SVR3 (Putative elongation factor TypA-like SVR3, chloroplastic), Arabidopsis thaliana [F4K410]

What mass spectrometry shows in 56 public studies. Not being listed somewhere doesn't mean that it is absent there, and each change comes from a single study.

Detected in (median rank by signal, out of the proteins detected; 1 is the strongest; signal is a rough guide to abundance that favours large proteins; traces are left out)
- seedling [rank 740 of 3800 (20 studies, middle half 530 to 1200)]
- leaf [rank 670 of 2600 (14 studies, middle half 580 to 930)]
- rosette [rank 660 of 2500 (5 studies, 260 to 1700)]
- seedling (Arabidopsis thaliana with Actinacidiphila cocklensis) [rank 700 of 2400 (1 study)]
- seedling (Arabidopsis thaliana with Actinacidiphila bryophytorum) [rank 720 of 2400 (1 study)]
- whole plant [rank 1000 of 4800 (4 studies, 710 to 3400)]
- cell suspension culture [rank 1100 of 4800 (1 study)]
- shoot [rank 1100 of 4400 (5 studies, 520 to 3800)]
- cultured cells [rank 1400 of 3100 (2 studies, 1200 to 1500)]
- leaf epidermis [rank 1900 of 3700 (1 study)]
- leaf epidermis (Arabidopsis thaliana with Fusarium graminearum) [rank 2300 of 3600 (1 study)]

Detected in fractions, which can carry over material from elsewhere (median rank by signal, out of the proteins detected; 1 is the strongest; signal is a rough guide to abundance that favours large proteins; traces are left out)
- cell suspension culture, soluble fraction [rank 980 of 6000 (1 study)]

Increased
- rosette leaves of Arabidopsis thaliana Col-0 plants | combined high light and chilling stress (72 h) vs control conditions, in Col-0 | 2.2-fold (n=3)
- leaves of 5-week-old Arabidopsis thaliana Col-0 plants | 8 h high light vs normal light, in deg1 mutant | 1.7-fold (n=4)
- leaves of five-week-old Arabidopsis thaliana plants | 24 h high light vs control light, wild type | 1.6-fold (n=3)
- seedlings of Arabidopsis thaliana Col-0 | clpc1 mutant vs wild type | 3.2-fold (n=3)
- seedlings of Arabidopsis thaliana Col-0 | gun1-101 clpc1 double mutant (20 days) vs wild type (11 days) | 2.8-fold (n=3)
- whole seedlings of Arabidopsis thaliana Col-0 grown 3 days in the dark | 12 h white light vs 0 h (etiolated) | 2.4-fold (n=3)
- whole seedlings of Arabidopsis thaliana Col-0 grown 3 days in the dark | 24 h white light vs 0 h (etiolated) | 7.5-fold (n=3)
- whole seedlings of Arabidopsis thaliana Col-0 grown 3 days in the dark | 48 h white light vs 0 h (etiolated) | 13-fold (n=3)
- whole seedlings of Arabidopsis thaliana Col-0 grown 3 days in the dark | 72 h white light vs 0 h (etiolated) | 14-fold (n=3)
- whole seedlings of Arabidopsis thaliana Col-0 grown 3 days in the dark | 96 h white light vs 0 h (etiolated) | 14-fold (n=3)
- Arabidopsis thaliana cell suspension cultures | light-grown vs dark-grown | 1.9-fold (n=4)

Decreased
- rosette leaves of hydroponically grown Arabidopsis thaliana Col-0 plants | simultaneous copper and iron deficiency vs control | 1.5-fold (n=4)
- leaves of 28-day-old Arabidopsis thaliana plants | pNHP1 line vs wild type | 1.8-fold (n=3)
- leaves of 28-day-old Arabidopsis thaliana plants | pNHP2 line vs wild type | 2-fold (n=3)
- seeds of Arabidopsis thaliana accession Cvi-0 vs seeds of Arabidopsis thaliana accession Col-0 | Cvi-0 vs Col-0, imbibed seeds, monosomal fraction | 8.7-fold (n=3)
- 3-day-old Arabidopsis thaliana seedlings | bpg2 mutant with heterozygous uS10c deletion vs wild type | 1.6-fold (n=3)
- 6-day-old Arabidopsis thaliana Col-0 seedlings | lincomycin vs untreated, in Col-0 | 1.8-fold (n=3)
- whole Arabidopsis thaliana plants | var1-1 mutant vs wild type, under cold stress at 12 °C | 1.9-fold (n=3)
- Arabidopsis thaliana Col-0 plants | carbon starvation vs control with carbon | 26-fold (n=4)
- Arabidopsis thaliana Col-0 plants | nitrogen starvation vs control with nitrogen | 2.7-fold (n=4)
- Arabidopsis thaliana plants | carbon starvation vs control with carbon, in atg5 knockout | 32-fold (n=4)
- Arabidopsis thaliana plants | nitrogen starvation vs control with nitrogen, in atg5 knockout | 10-fold (n=4); this study has 4 more such comparisons

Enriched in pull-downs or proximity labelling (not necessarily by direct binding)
- GFP-trap pull-downs from rosette leaves of Arabidopsis thaliana 6 h after Pf0-1 avrRps4 infiltration | SAG101-YFP pull-down vs YFP alone | 2.2-fold (n=4)
- anti-GFP pull-downs from three-week-old Arabidopsis thaliana plants | SWP73B-YFP pull-down vs YFP-only control | 5.1-fold (n=6)
- anti-GFP pull-downs from three-week-old Arabidopsis thaliana plants | SWP73A-YFP pull-down vs YFP-only control | 7.6-fold (n=6)